**lysA (Diaminopimelate decarboxylase), Pseudomonas aeruginosa**

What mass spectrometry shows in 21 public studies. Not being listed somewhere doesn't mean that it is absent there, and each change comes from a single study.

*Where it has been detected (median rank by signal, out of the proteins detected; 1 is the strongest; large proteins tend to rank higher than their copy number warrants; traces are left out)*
- pellicle biofilm [rank 330 of 1800 (1 study)]
- cultured cells (Pseudomonas aeruginosa with Pseudomonas phage phiKZ) [rank 500 of 3000 (2 studies, 360 to 650)]
- cultured cells [rank 600 of 2700 (16 studies, middle half 530 to 740)]
- cultured cells (Pseudomonas aeruginosa with Pseudomonas phage WCHPA-P1) [rank 690 of 3400 (1 study)]
- intracellular in epithelial cells (Pseudomonas aeruginosa with Homo sapiens) [rank 1400 of 4200 (1 study)]

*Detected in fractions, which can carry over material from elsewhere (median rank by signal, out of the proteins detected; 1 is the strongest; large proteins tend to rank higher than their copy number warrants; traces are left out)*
- cultured cells, cell surface [rank 140 of 930 (1 study)]
- cultured cells, soluble fraction [rank 420 of 2200 (1 study)]
- cultured cells, membranes [rank 1100 of 3600 (1 study)]

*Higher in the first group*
- Pseudomonas aeruginosa UCBPP-PA14 cells in MOPS minimal medium; nutrient-replete growth vs 48 h nitrogen starvation: 2.3× (n=4)

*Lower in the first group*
- Pseudomonas aeruginosa clinical isolate LESB58 grown in cation-adjusted Mueller-Hinton broth; carbenicillin (4 h) vs untreated 4 h control: 1.5× (n=4)